Ovis aries JEQ12_005895 FERM domain-containing protein

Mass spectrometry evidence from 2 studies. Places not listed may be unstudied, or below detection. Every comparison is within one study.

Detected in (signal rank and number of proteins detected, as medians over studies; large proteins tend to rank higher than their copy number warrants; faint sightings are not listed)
liver [#590 of 4800 (1 study)]

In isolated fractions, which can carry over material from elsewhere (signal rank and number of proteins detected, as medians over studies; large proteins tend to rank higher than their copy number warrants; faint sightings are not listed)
amniotic epithelial cells, microvesicle-depleted culture medium [#42 of 2100 (1 study)]
amniotic epithelial cells, culture medium [#100 of 2400 (1 study)]